# BT_2262 DUF5012 domain-containing protein in Bacteroides thetaiotaomicron

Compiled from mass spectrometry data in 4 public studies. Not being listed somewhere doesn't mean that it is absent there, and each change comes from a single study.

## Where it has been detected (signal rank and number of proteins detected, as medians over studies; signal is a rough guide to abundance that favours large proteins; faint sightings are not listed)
* cultured cells [no. 480 of 2000 (2 studies, 250 to 720)]

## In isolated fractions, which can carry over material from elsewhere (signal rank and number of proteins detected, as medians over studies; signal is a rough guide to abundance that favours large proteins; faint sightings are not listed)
* cultured cells, membranes [no. 110 of 3200 (1 study)]
* cultured cells, outer membrane vesicles [no. 62 of 760 (1 study)]

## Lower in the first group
* egg-white protein vs glucose as sole carbon source [Bacteroides thetaiotaomicron VPI-5482 cultures in minimal medium]: 2.9x (n=3)
* BT1221 (G6PDH) deletion vs wild type [whole cells of Bacteroides thetaiotaomicron VPI-5482]: 9x (n=6)
* rokA (glucokinase) deletion vs wild type [whole cells of Bacteroides thetaiotaomicron VPI-5482]: 4.8x (n=5)
* rokA deletion in ppGpp0 background vs ppGpp0 alone [whole cells of Bacteroides thetaiotaomicron VPI-5482]: 3.3x (n=6)